PF3D7_1321900 – Uncharacterized protein, Plasmodium falciparum

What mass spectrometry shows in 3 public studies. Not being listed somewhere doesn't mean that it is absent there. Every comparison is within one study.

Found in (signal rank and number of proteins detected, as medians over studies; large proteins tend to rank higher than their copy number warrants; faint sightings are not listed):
gametocytes | rank 1200 of 4300 (1 study)
cultured cells | rank 1500 of 3800 (2 studies, 960 to 2100)

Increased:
Plasmodium falciparum gametocytes in cultured human red blood cells | GD1 knockout vs wild type, day 3 | 1.5-fold (n=5)
Plasmodium falciparum gametocytes in cultured human red blood cells | GD1 knockout vs wild type, day 5 | 2-fold (n=5)

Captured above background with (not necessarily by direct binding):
click-chemistry pull-downs of alkylated proteins from Plasmodium falciparum-infected human red blood cells | OZ727 probe (1 h) vs DMSO | 140-fold (n=6)